## GALNT10, Polypeptide N-acetylgalactosaminyltransferase, Sus scrofa

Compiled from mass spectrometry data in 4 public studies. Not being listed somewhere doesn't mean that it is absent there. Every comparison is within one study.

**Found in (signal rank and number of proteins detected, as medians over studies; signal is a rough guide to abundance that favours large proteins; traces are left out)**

- stomach pylorus — no. 1200 of 3000 (1 study)
- anterior pituitary cells — no. 2100 of 6400 (1 study)
- distal colon — no. 1600 of 3200 (1 study)
- duodenum — no. 1800 of 3500 (1 study)
- ileum — no. 1900 of 3300 (1 study)
- cecum — no. 2100 of 3500 (1 study)
- pituitary gland — no. 4400 of 6400 (1 study)

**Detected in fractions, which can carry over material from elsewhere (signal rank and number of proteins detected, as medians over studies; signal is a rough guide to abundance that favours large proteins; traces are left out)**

- gastric parietal cells, stimulation-associated vesicles — no. 640 of 2400 (1 study)